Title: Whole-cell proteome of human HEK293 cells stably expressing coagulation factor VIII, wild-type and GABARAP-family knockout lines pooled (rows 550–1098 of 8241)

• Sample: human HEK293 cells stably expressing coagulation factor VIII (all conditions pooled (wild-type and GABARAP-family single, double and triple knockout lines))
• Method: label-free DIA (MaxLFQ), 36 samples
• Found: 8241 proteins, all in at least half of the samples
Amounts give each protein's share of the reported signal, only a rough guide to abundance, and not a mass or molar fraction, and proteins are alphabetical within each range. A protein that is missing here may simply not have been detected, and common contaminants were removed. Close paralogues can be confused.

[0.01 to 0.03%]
gene	protein
AAAS	Aladin
AARS1	Alanine--tRNA ligase, cytoplasmic
ABCE1	ATP-binding cassette sub-family E member 1
ABCF1	ATP-binding cassette sub-family F member 1
ACADM	Medium-chain specific acyl-CoA dehydrogenase, mitochondrial
ACAT2	Acetyl-CoA acetyltransferase, cytosolic
ACO2	Aconitate hydratase, mitochondrial
ACP1	Low molecular weight phosphotyrosine protein phosphatase
ACSL3	Fatty acid CoA ligase Acsl3
ACTL6A	Actin-like protein 6A
ACTR1A	Alpha-centractin
ACTR3	Actin-related protein 3
ADAR	Double-stranded RNA-specific adenosine deaminase
ADISSP	Adipose-secreted signaling protein
ADRM1	Proteasomal ubiquitin receptor ADRM1
ADSL	Adenylosuccinate lyase
AFDN	Afadin
AHCYL1	S-adenosylhomocysteine hydrolase-like protein 1
AHNAK	Neuroblast differentiation-associated protein AHNAK
AIMP1	Aminoacyl tRNA synthase complex-interacting multifunctional protein 1
AIP	AH receptor-interacting protein
AK1	Adenylate kinase isoenzyme 1
AK4	Adenylate kinase 4, mitochondrial
AKR1A1	Aldo-keto reductase family 1 member A1
AKR1B1	Aldo-keto reductase family 1 member B1
AKR7A2	Aflatoxin B1 aldehyde reductase member 2
ALCAM	CD166 antigen
ALDH1B1	Aldehyde dehydrogenase X, mitochondrial
ALDH2	Aldehyde dehydrogenase, mitochondrial
ALDH7A1	Alpha-aminoadipic semialdehyde dehydrogenase
ALDH9A1	4-trimethylaminobutyraldehyde dehydrogenase
ALYREF	THO complex subunit 4
ANP32E	Acidic leucine-rich nuclear phosphoprotein 32 family member E
ANXA4	Annexin A4
ANXA6	Annexin A6
ANXA7	Annexin A7
AP2B1	AP-2 complex subunit beta
AP2M1	AP-2 complex subunit mu
APC2	Adenomatous polyposis coli protein 2
APEH	Acylamino-acid-releasing enzyme
ARCN1	Coatomer subunit delta
ARF5	ADP-ribosylation factor 5
ARID1A	AT-rich interactive domain-containing protein 1A
ARL6IP5	PRA1 family protein 3
ARPC1A	Actin-related protein 2/3 complex subunit 1A
ARPC2	Actin-related protein 2/3 complex subunit 2
ARPC5	Actin-related protein 2/3 complex subunit 5
ARPP19	cAMP-regulated phosphoprotein 19
ATAD3A	ATPase family AAA domain-containing protein 3A
ATG3	Ubiquitin-like-conjugating enzyme ATG3
ATP2A2	Sarcoplasmic/endoplasmic reticulum calcium ATPase 2
ATP5ME	ATP synthase F(0) complex subunit e, mitochondrial
ATP5MF	ATP synthase F(0) complex subunit f, mitochondrial
ATP5MK	ATP synthase F(0) complex subunit k, mitochondrial
ATP6V1B2	V-type proton ATPase subunit B, brain isoform
ATP6V1E1	V-type proton ATPase subunit E 1
ATP6V1G1	V-type proton ATPase subunit G 1
ATXN10	Ataxin-10
ATXN2L	Ataxin-2-like protein
BACC1	BPTF-associated chromatin complex component 1
BCAP31	B-cell receptor-associated protein 31
BCCIP	BRCA2 and CDKN1A-interacting protein
BCLAF1	Bcl-2-associated transcription factor 1
BLMH	Bleomycin hydrolase
BTF3	Transcription factor BTF3
BTF3L4	Transcription factor BTF3 homolog 4
C11orf98	Uncharacterized protein C11orf98
CALU	Calumenin
CAPRIN1	Caprin-1
CAPZB	F-actin-capping protein subunit beta
CARHSP1	Calcium-regulated heat-stable protein 1
CARM1	Histone-arginine methyltransferase CARM1
CARS1	Cysteine--tRNA ligase, cytoplasmic
CBS	Cystathionine beta-synthase
CBX3	Chromobox protein homolog 3
CCAR2	Cell cycle and apoptosis regulator protein 2
CCDC124	Coiled-coil domain-containing protein 124
CCP110	Centriolar coiled-coil protein of 110 kDa
CCT6B	T-complex protein 1 subunit zeta-2
CDC5L	Cell division cycle 5-like protein
CDK2	Cyclin-dependent kinase 2
CDV3	Protein CDV3 homolog
CELF1	CUGBP Elav-like family member 1
CHD4	Chromodomain-helicase-DNA-binding protein 4
CHORDC1	Cysteine and histidine-rich domain-containing protein 1
CHTOP	Chromatin target of PRMT1 protein
CKAP4	Cytoskeleton-associated protein 4
CLIC1	Chloride intracellular channel protein 1
CLIC4	Chloride intracellular channel protein 4
CLNS1A	Methylosome subunit pICln
CLPP	ATP-dependent Clp protease proteolytic subunit, mitochondrial
CLTA	Clathrin light chain A
CMBL	Carboxymethylenebutenolidase homolog
CNN3	Calponin-3
CNPY2	Protein canopy homolog 2
COG4	Conserved oligomeric Golgi complex subunit 4
COPA	Coatomer subunit alpha
COPB1	Coatomer subunit beta
COPB2	Coatomer subunit beta'
COPS4	COP9 signalosome complex subunit 4
COX6C	Cytochrome c oxidase subunit 6C
COX7A2	Cytochrome c oxidase subunit 7A2, mitochondrial
COX7C	Cytochrome c oxidase subunit 7C, mitochondrial
CPNE1	Copine-1
CPNE3	Copine-3
CPSF6	Cleavage and polyadenylation specificity factor subunit 6
CRYZ	Quinone oxidoreductase
CSDE1	Cold shock domain-containing protein E1
CSK	Tyrosine-protein kinase CSK
CSTF2T	Cleavage stimulation factor subunit 2 tau variant
CTBP2	C-terminal-binding protein 2
CTPS1	CTP synthase 1
CTSD	Cathepsin D
CTTN	Src substrate cortactin
CUL2	Cullin-2
DCTN2	Dynactin subunit 2
DCXR	L-xylulose reductase
DDB1	DNA damage-binding protein 1
DDOST	Dolichyl-diphosphooligosaccharide--protein glycosyltransferase 48 kDa subunit
DDX1	ATP-dependent RNA helicase DDX1
DDX39A	ATP-dependent RNA helicase DDX39A
DDX42	ATP-dependent RNA helicase DDX42
DDX46	Probable ATP-dependent RNA helicase DDX46
DDX6	Probable ATP-dependent RNA helicase DDX6
DFFA	DNA fragmentation factor subunit alpha
DHFR	Dihydrofolate reductase
DLAT	Dihydrolipoyllysine-residue acetyltransferase component of pyruvate dehydrogenase complex, mitochondrial
DNAH1	Dynein axonemal heavy chain 1
DNAJA3	DnaJ homolog subfamily A member 3, mitochondrial
DNAJC7	DnaJ homolog subfamily C member 7
DNM2	Dynamin-2
DNMT1	DNA (cytosine-5)-methyltransferase 1
DNPH1	5-hydroxymethyl-dUMP N-hydrolase
DPM1	Dolichol-phosphate mannosyltransferase subunit 1
DR1	Protein Dr1
DRAP1	Dr1-associated corepressor
DRG1	Developmentally-regulated GTP-binding protein 1
DRG2	Developmentally-regulated GTP-binding protein 2
DSTN	Destrin
DYNC1I2	Cytoplasmic dynein 1 intermediate chain 2
DYNC1LI1	Cytoplasmic dynein 1 light intermediate chain 1
ECH1	Delta(3,5)-Delta(2,4)-dienoyl-CoA isomerase, mitochondrial
ECI1	Enoyl-CoA delta isomerase 1, mitochondrial
ECPAS	Proteasome adapter and scaffold protein ECM29
EDF1	Endothelial differentiation-related factor 1
EEF1E1	Eukaryotic translation elongation factor 1 epsilon-1
EHBP1	EH domain-binding protein 1
EIF1AX	Eukaryotic translation initiation factor 1A, X-chromosomal
EIF2A	Eukaryotic translation initiation factor 2A
EIF3D	Eukaryotic translation initiation factor 3 subunit D
EIF3E	Eukaryotic translation initiation factor 3 subunit E
EIF3F	Eukaryotic translation initiation factor 3 subunit F
EIF3G	Eukaryotic translation initiation factor 3 subunit G
EIF3H	Eukaryotic translation initiation factor 3 subunit H
EIF3J	Eukaryotic translation initiation factor 3 subunit J
EIF3K	Eukaryotic translation initiation factor 3 subunit K
EIF3M	Eukaryotic translation initiation factor 3 subunit M
EIF4A2	Eukaryotic initiation factor 4A-II
EIF4E	Eukaryotic translation initiation factor 4E
EIF4G2	Eukaryotic translation initiation factor 4 gamma 2
EIF5B	Eukaryotic translation initiation factor 5B
EIF6	Eukaryotic translation initiation factor 6
ELAC2	Zinc phosphodiesterase ELAC protein 2
ELAVL1	ELAV-like protein 1
ELOB	Elongin-B
EMD	Emerin
ENAH	Protein enabled homolog
EOGT	EGF domain-specific O-linked N-acetylglucosamine transferase
EPB41L2	Band 4.1-like protein 2
EPPK1	Epiplakin
ERLIN2	Erlin-2
ETNK1	Ethanolamine kinase 1
FAF1	FAS-associated factor 1
FAM162A	Protein FAM162A
FAM98B	Protein FAM98B
FARSA	Phenylalanine--tRNA ligase alpha subunit
FARSB	Phenylalanine--tRNA ligase beta subunit
FHL1	Four and a half LIM domains protein 1
FKBP3	Peptidyl-prolyl cis-trans isomerase FKBP3
FSCN1	Fascin
G3BP2	Ras GTPase-activating protein-binding protein 2
G6PD	Glucose-6-phosphate 1-dehydrogenase
GAPVD1	GTPase-activating protein and VPS9 domain-containing protein 1
GARS1	Glycine--tRNA ligase
GATD3	Glutamine amidotransferase-like class 1 domain-containing protein 3, mitochondrial
GCN1	Stalled ribosome sensor GCN1
GDI1	Rab GDP dissociation inhibitor alpha
GFPT1	Glutamine--fructose-6-phosphate aminotransferase [isomerizing] 1
GGH	Gamma-glutamyl hydrolase
GLOD4	Glyoxalase domain-containing protein 4
GLUD1	Glutamate dehydrogenase 1, mitochondrial
GNA11	Guanine nucleotide-binding protein subunit alpha-11
GNAI3	Guanine nucleotide-binding protein G(i) subunit alpha-3
GNG12	Guanine nucleotide-binding protein G(I)/G(S)/G(O) subunit gamma-12
GNL3	Guanine nucleotide-binding protein-like 3
GOT1	Aspartate aminotransferase, cytoplasmic
GRB2	Growth factor receptor-bound protein 2
GRHPR	Glyoxylate reductase/hydroxypyruvate reductase
GRPEL1	GrpE protein homolog 1, mitochondrial
GRWD1	Glutamate-rich WD repeat-containing protein 1
GSPT1	Eukaryotic peptide chain release factor GTP-binding subunit ERF3A
GSR	Glutathione reductase, mitochondrial
GSS	Glutathione synthetase
GSTM3	Glutathione S-transferase Mu 3
GTF2F2	General transcription factor IIF subunit 2
GTF2I	General transcription factor II-I
GTPBP1	GTP-binding protein 1
GUF1	Translation factor GUF1, mitochondrial
H1-2	Histone H1.2
H3-3A	Histone H3.3
HACD3	Very-long-chain (3R)-3-hydroxyacyl-CoA dehydratase 3
HADH	Hydroxyacyl-coenzyme A dehydrogenase, mitochondrial
HADHA	Trifunctional enzyme subunit alpha, mitochondrial
HARS1	Histidine--tRNA ligase, cytoplasmic
HCFC1	Host cell factor 1
HDLBP	Vigilin
HK1	Hexokinase-1
HLA-A	HLA class I histocompatibility antigen, A alpha chain
HMGCS1	Hydroxymethylglutaryl-CoA synthase, cytoplasmic
HNRNPDL	Heterogeneous nuclear ribonucleoprotein D-like
HNRNPH3	Heterogeneous nuclear ribonucleoprotein H3
HNRNPL	Heterogeneous nuclear ribonucleoprotein L
HNRNPUL2	Heterogeneous nuclear ribonucleoprotein U-like protein 2
HSD17B12	Very-long-chain 3-oxoacyl-CoA reductase
HSP90AB4P	Putative heat shock protein HSP 90-beta 4
HSPA4L	Heat shock 70 kDa protein 4L
HSPH1	Heat shock protein 105 kDa
HYOU1	Hypoxia up-regulated protein 1
IDE	Insulin-degrading enzyme
IDH3A	Isocitrate dehydrogenase [NAD] subunit alpha, mitochondrial
IPO4	Importin-4
IPO7	Importin-7
ISOC1	Isochorismatase domain-containing protein 1
IVD	Isovaleryl-CoA dehydrogenase, mitochondrial
JPT1	Jupiter microtubule associated homolog 1
JPT2	Jupiter microtubule associated homolog 2
KCTD12	BTB/POZ domain-containing protein KCTD12
KIF5B	Kinesin-1 heavy chain
KPNA4	Importin subunit alpha-3
LAMP2	Lysosome-associated membrane glycoprotein 2
LANCL1	Glutathione S-transferase LANCL1
LARP1	La-related protein 1
LAS1L	Ribosomal biogenesis protein LAS1L
LASP1	LIM and SH3 domain protein 1
LBR	Delta(14)-sterol reductase LBR
LMNB2	Lamin-B2
LONP1	Lon protease homolog, mitochondrial
LRRC40	Leucine-rich repeat-containing protein 40
LRRC47	Leucine-rich repeat-containing protein 47
LSM2	U6 snRNA-associated Sm-like protein LSm2
LSM3	U6 snRNA-associated Sm-like protein LSm3
LSM4	U6 snRNA-associated Sm-like protein LSm4
LSM6	U6 snRNA-associated Sm-like protein LSm6
LTA4H	Leukotriene A-4 hydrolase
LUC7L2	Putative RNA-binding protein Luc7-like 2
LYAR	Cell growth-regulating nucleolar protein
MAD2L1	Mitotic spindle assembly checkpoint protein MAD2A
MAPK1	Mitogen-activated protein kinase 1
MARCKS	Myristoylated alanine-rich C-kinase substrate
MAT2B	Methionine adenosyltransferase 2 subunit beta
MCM6	DNA replication licensing factor MCM6
MCM7	DNA replication licensing factor MCM7
MCTS1	Malignant T-cell-amplified sequence 1
MGST2	Microsomal glutathione S-transferase 2
MON1A	Vacuolar fusion protein MON1 homolog A
MRPL11	Large ribosomal subunit protein uL11m
MRPL12	Large ribosomal subunit protein bL12m
MRPL37	Large ribosomal subunit protein mL37
MRPL40	Large ribosomal subunit protein mL40
MRPL55	Large ribosomal subunit protein mL55
MT-ATP6	ATP synthase F(0) complex subunit a
MTA2	Metastasis-associated protein MTA2
MTAP	S-methyl-5'-thioadenosine phosphorylase
MTDH	Protein LYRIC
MTHFD2	Bifunctional methylenetetrahydrofolate dehydrogenase/cyclohydrolase, mitochondrial
MTREX	Exosome RNA helicase MTR4
MYBBP1A	Myb-binding protein 1A
MYDGF	Myeloid-derived growth factor
MYG1	MYG1 exonuclease
MYH10	Myosin-10
NAA10	N-alpha-acetyltransferase 10
NAA15	N-alpha-acetyltransferase 15, NatA auxiliary subunit
NAA50	N-alpha-acetyltransferase 50
NAMPT	Nicotinamide phosphoribosyltransferase
NANS	N-acetylneuraminate-9-phosphate synthase
NAT10	RNA cytidine acetyltransferase
NAXE	NAD(P)H-hydrate epimerase
NDRG3	Protein NDRG3
NDUFA10	NADH dehydrogenase [ubiquinone] 1 alpha subcomplex subunit 10, mitochondrial
NDUFA13	NADH dehydrogenase [ubiquinone] 1 alpha subcomplex subunit 13
NDUFA8	NADH dehydrogenase [ubiquinone] 1 alpha subcomplex subunit 8
NDUFB10	NADH dehydrogenase [ubiquinone] 1 beta subcomplex subunit 10
NDUFB4	NADH dehydrogenase [ubiquinone] 1 beta subcomplex subunit 4
NDUFB9	NADH dehydrogenase [ubiquinone] 1 beta subcomplex subunit 9
NDUFS2	NADH dehydrogenase [ubiquinone] iron-sulfur protein 2, mitochondrial
NIF3L1	NIF3-like protein 1
NOC2L	Nucleolar complex protein 2 homolog
NOLC1	Nucleolar and coiled-body phosphoprotein 1
NOP56	Nucleolar protein 56
NOP58	Nucleolar protein 58
NOSIP	Nitric oxide synthase-interacting protein
NPEPPS	Puromycin-sensitive aminopeptidase
NPM3	Nucleoplasmin-3
NSA2	Ribosome biogenesis protein NSA2 homolog
NSUN2	RNA cytosine C(5)-methyltransferase NSUN2
NUCKS1	Nuclear ubiquitous casein and cyclin-dependent kinase substrate 1
NUDT5	ADP-sugar pyrophosphatase
NUP155	Nuclear pore complex protein Nup155
NUP210	Nuclear pore membrane glycoprotein 210
NUP54	Nucleoporin p54
NUP62	Nuclear pore glycoprotein p62
NUP93	Nuclear pore complex protein Nup93
OLA1	Obg-like ATPase 1
P3H1	Prolyl 3-hydroxylase 1
PABPC4	Polyadenylate-binding protein 4
PAFAH1B1	Platelet-activating factor acetylhydrolase IB subunit beta
PAFAH1B2	Platelet-activating factor acetylhydrolase IB subunit alpha2
PAFAH1B3	Platelet-activating factor acetylhydrolase IB subunit alpha1
PAK2	Serine/threonine-protein kinase PAK 2
PBDC1	Protein PBDC1
PCNP	PEST proteolytic signal-containing nuclear protein
PDAP1	28 kDa heat- and acid-stable phosphoprotein
PDCD10	Programmed cell death protein 10
PDCD4	Programmed cell death protein 4
PDCD6	Programmed cell death protein 6
PDCD6IP	Programmed cell death 6-interacting protein
PDXK	Pyridoxal kinase
PFAS	Phosphoribosylformylglycinamidine synthase
PFDN1	Prefoldin subunit 1
PFDN2	Prefoldin subunit 2
PFDN5	Prefoldin subunit 5
PFDN6	Prefoldin subunit 6
PFKL	ATP-dependent 6-phosphofructokinase, liver type
PFKP	ATP-dependent 6-phosphofructokinase, platelet type
PFN2	Profilin-2
PGAM5	Serine/threonine-protein phosphatase PGAM5, mitochondrial
PGM2	Phosphopentomutase
PGRMC2	Membrane-associated progesterone receptor component 2
PIN1	Peptidyl-prolyl cis-trans isomerase NIMA-interacting 1
PIN4	Peptidyl-prolyl cis-trans isomerase NIMA-interacting 4
PITPNB	Phosphatidylinositol transfer protein beta isoform
POLD1	DNA polymerase delta catalytic subunit
POLR1C	DNA-directed RNA polymerases I and III subunit RPAC1
POTEJ	POTE ankyrin domain family member J
PPFIA1	Liprin-alpha-1
PPIE	Peptidyl-prolyl cis-trans isomerase E
PPIH	Peptidyl-prolyl cis-trans isomerase H
PPP1CA	Serine/threonine-protein phosphatase PP1-alpha catalytic subunit
PPP1CB	Serine/threonine-protein phosphatase PP1-beta catalytic subunit
PPP2R2A	Serine/threonine-protein phosphatase 2A 55 kDa regulatory subunit B alpha isoform
PPP5C	Serine/threonine-protein phosphatase 5
PPT1	Palmitoyl-protein thioesterase 1
PQBP1	Polyglutamine-binding protein 1
PRDX5	Peroxiredoxin-5, mitochondrial
PRKAR2A	cAMP-dependent protein kinase type II-alpha regulatory subunit
PRMT1	Protein arginine N-methyltransferase 1
PRMT5	Protein arginine N-methyltransferase 5
PRPF4	U4/U6 small nuclear ribonucleoprotein Prp4
PRPF8	Pre-mRNA-processing-splicing factor 8
PRPS1	Ribose-phosphate pyrophosphokinase 1
PRPSAP2	Phosphoribosyl pyrophosphate synthase-associated protein 2
PSMA2	Proteasome subunit alpha type-2
PSMB2	Proteasome subunit beta type-2
PSMB3	Proteasome subunit beta type-3
PSMC2	26S proteasome regulatory subunit 7
PSMC3	26S proteasome regulatory subunit 6A
PSMC4	26S proteasome regulatory subunit 6B
PSMC5	26S proteasome regulatory subunit 8
PSMD1	26S proteasome non-ATPase regulatory subunit 1
PSMD12	26S proteasome non-ATPase regulatory subunit 12
PSMD13	26S proteasome non-ATPase regulatory subunit 13
PSMD14	26S proteasome non-ATPase regulatory subunit 14
PSMD2	26S proteasome non-ATPase regulatory subunit 2
PSMD3	26S proteasome non-ATPase regulatory subunit 3
PSMD4	26S proteasome non-ATPase regulatory subunit 4
PSMD6	26S proteasome non-ATPase regulatory subunit 6
PSMD7	26S proteasome non-ATPase regulatory subunit 7
PSMD8	26S proteasome non-ATPase regulatory subunit 8
PSME3	Proteasome activator complex subunit 3
PSPC1	Paraspeckle component 1
PTGES3	Prostaglandin E synthase 3
PTPN11	Tyrosine-protein phosphatase non-receptor type 11
PUF60	Poly(U)-binding-splicing factor PUF60
PYCR1	Pyrroline-5-carboxylate reductase 1, mitochondrial
PYGL	Glycogen phosphorylase, liver form
QARS1	Glutamine--tRNA ligase
QKI	KH domain-containing RNA-binding protein QKI
QTRT1	Queuine tRNA-ribosyltransferase catalytic subunit 1
RAB10	Ras-related protein Rab-10
RAB2A	Ras-related protein Rab-2A
RAB8A	Ras-related protein Rab-8A
RAC1	Ras-related C3 botulinum toxin substrate 1
RAC3	Ras-related C3 botulinum toxin substrate 3
RAD21	Double-strand-break repair protein rad21 homolog
RAD23A	UV excision repair protein RAD23 homolog A
RAE1	mRNA export factor RAE1
RAI14	Ankycorbin
RANBP2	E3 SUMO-protein ligase RanBP2
RANBP3	Ran-binding protein 3
RANGAP1	Ran GTPase-activating protein 1
RAP1B	Ras-related protein Rap-1b
RARS1	Arginine--tRNA ligase, cytoplasmic
RBM14	RNA-binding protein 14
RBM3	RNA-binding protein 3
RBX1	E3 ubiquitin-protein ligase RBX1
RCN1	Reticulocalbin-1
RDX	Radixin
REXO2	Oligoribonuclease, mitochondrial
RFC2	Replication factor C subunit 2
RHOA	Transforming protein RhoA
RNH1	Ribonuclease inhibitor
RPA1	Replication protein A 70 kDa DNA-binding subunit
RPA2	Replication protein A 32 kDa subunit
RPA3	Replication protein A 14 kDa subunit
RPIA	Ribose-5-phosphate isomerase
RRM1	Ribonucleoside-diphosphate reductase large subunit
RRM2	Ribonucleoside-diphosphate reductase subunit M2
RSL1D1	Ribosomal L1 domain-containing protein 1
RTCB	RNA-splicing ligase RtcB homolog
RTN3	Reticulon-3
RTRAF	RNA transcription, translation and transport factor protein
S100A13	Protein S100-A13
SAE1	SUMO-activating enzyme subunit 1
SAR1A	Small COPII coat GTPase SAR1A
SARS1	Serine--tRNA ligase, cytoplasmic
SBDS	Ribosome maturation protein SBDS
SCAMP3	Secretory carrier-associated membrane protein 3
SCO1	Protein SCO1 homolog, mitochondrial
SCP2	Sterol carrier protein 2
SDHA	Succinate dehydrogenase [ubiquinone] flavoprotein subunit, mitochondrial
SEC31A	Protein transport protein Sec31A
SEC61A1	Protein transport protein Sec61 subunit alpha isoform 1
SEC61B	Protein transport protein Sec61 subunit beta
SEPTIN11	Septin-11
SEPTIN2	Septin-2
SEPTIN7	Septin-7
SF3A1	Splicing factor 3A subunit 1
SF3A2	Splicing factor 3A subunit 2
SF3A3	Splicing factor 3A subunit 3
SF3B1	Splicing factor 3B subunit 1
SF3B6	Splicing factor 3B subunit 6
SFN	14-3-3 protein sigma
SLC16A1	Monocarboxylate transporter 1
SLC1A5	Neutral amino acid transporter B(0)
SMAP	Small acidic protein
SMARCC1	SWI/SNF complex subunit SMARCC1
SMC1A	Structural maintenance of chromosomes protein 1A
SMC3	Structural maintenance of chromosomes protein 3
SMC4	Structural maintenance of chromosomes protein 4
SMN1	Survival motor neuron protein
SND1	Staphylococcal nuclease domain-containing protein 1
SNRNP40	U5 small nuclear ribonucleoprotein 40 kDa protein
SNRNP70	U1 small nuclear ribonucleoprotein 70 kDa
SNRPA	U1 small nuclear ribonucleoprotein A
SNRPA1	U2 small nuclear ribonucleoprotein A'
SNRPC	U1 small nuclear ribonucleoprotein C
SNX1	Sorting nexin-1
SNX3	Sorting nexin-3
SNX5	Sorting nexin-5
SNX9	Sorting nexin-9
SPCS2	Signal peptidase complex subunit 2
SPTAN1	Spectrin alpha chain, non-erythrocytic 1
SPTBN1	Spectrin beta chain, non-erythrocytic 1
SRI	Sorcin
SRP54	Signal recognition particle subunit SRP54
SRSF6	Serine/arginine-rich splicing factor 6
SSR1	Translocon-associated protein subunit alpha
SSR4	Translocon-associated protein subunit delta
STK26	Serine/threonine-protein kinase 26
STOML2	Stomatin-like protein 2, mitochondrial
STRAP	Serine-threonine kinase receptor-associated protein
STT3A	Dolichyl-diphosphooligosaccharide--protein glycosyltransferase subunit STT3A
STX7	Syntaxin-7
SUCLG2	Succinate--CoA ligase [GDP-forming] subunit beta, mitochondrial
SUGT1	Protein SGT1 homolog
SULT1A1	Sulfotransferase 1A1
SUMO1	Small ubiquitin-related modifier 1
SUMO2	Small ubiquitin-related modifier 2
SYAP1	Synapse-associated protein 1
TARDBP	TAR DNA-binding protein 43
TARS2	Threonine--tRNA ligase, mitochondrial
TBCE	Tubulin-specific chaperone E
TCEA1	Transcription elongation factor A protein 1
TCERG1	Transcription elongation regulator 1
TCOF1	Treacle protein
TECR	Very-long-chain enoyl-CoA reductase
TFAM	Transcription factor A, mitochondrial
TFG	Protein TFG
TFRC	Transferrin receptor protein 1
THRAP3	Thyroid hormone receptor-associated protein 3
TIAL1	Nucleolysin TIAR
TIMM50	Mitochondrial import inner membrane translocase subunit TIM50
TJP2	Tight junction protein 2
TLE3	Transducin-like enhancer protein 3
TLN1	Talin-1
TMA7	Translation machinery-associated protein 7
TMX1	Thioredoxin-related transmembrane protein 1
TNPO1	Transportin-1
TOMM40	Mitochondrial import receptor subunit TOM40 homolog
TPD52L2	Tumor protein D54
TPM2	Tropomyosin beta chain
TPM4	Tropomyosin alpha-4 chain
TPT1	Translationally-controlled tumor protein
TRIM21	E3 ubiquitin-protein ligase TRIM21
TRMT10C	tRNA methyltransferase 10 homolog C
TSFM	Elongation factor Ts, mitochondrial
TSN	Translin
TTLL12	Tubulin--tyrosine ligase-like protein 12
TUBB2B	Tubulin beta-2B chain
TXNDC12	Thioredoxin domain-containing protein 12
TXNDC17	Thioredoxin domain-containing protein 17
TXNL1	Thioredoxin-like protein 1
UBAP2L	Ubiquitin-associated protein 2-like
UBE2E2	Ubiquitin-conjugating enzyme E2 E2
UBE2K	Ubiquitin-conjugating enzyme E2 K
UBE2L3	Ubiquitin-conjugating enzyme E2 L3
UBQLN1	Ubiquilin-1
UBQLN2	Ubiquilin-2
UBXN1	UBX domain-containing protein 1
UCHL5	Ubiquitin carboxyl-terminal hydrolase isozyme L5
UFM1	Ubiquitin-fold modifier 1
UMPS	Uridine 5'-monophosphate synthase
UPF1	Regulator of nonsense transcripts 1
UQCRC2	Cytochrome b-c1 complex subunit 2, mitochondrial
USP39	Ubiquitin carboxyl-terminal hydrolase 39
USP5	Ubiquitin carboxyl-terminal hydrolase 5
USP7	Ubiquitin carboxyl-terminal hydrolase 7
VARS1	Valine--tRNA ligase
VBP1	Prefoldin subunit 3
VCL	Vinculin
VPS26A	Vacuolar protein sorting-associated protein 26A
VPS29	Vacuolar protein sorting-associated protein 29
VPS35	Vacuolar protein sorting-associated protein 35
VTA1	Vacuolar protein sorting-associated protein VTA1 homolog
WARS1	Tryptophan--tRNA ligase, cytoplasmic
WASHC2A	WASH complex subunit 2A
WDR12	Ribosome biogenesis protein WDR12
WDR4	tRNA (guanine-N(7)-)-methyltransferase non-catalytic subunit WDR4
WDR82	WD repeat-containing protein 82
XPNPEP1	Xaa-Pro aminopeptidase 1
XPNPEP3	Xaa-Pro aminopeptidase 3
XPO1	Exportin-1
XPOT	Exportin-T
YBX3	Y-box-binding protein 3
YRDC	Threonylcarbamoyl-AMP synthase
YWHAH	14-3-3 protein eta
ZC3H15	Zinc finger CCCH domain-containing protein 15
ZFR	Zinc finger RNA-binding protein
ZNF326	DBIRD complex subunit ZNF326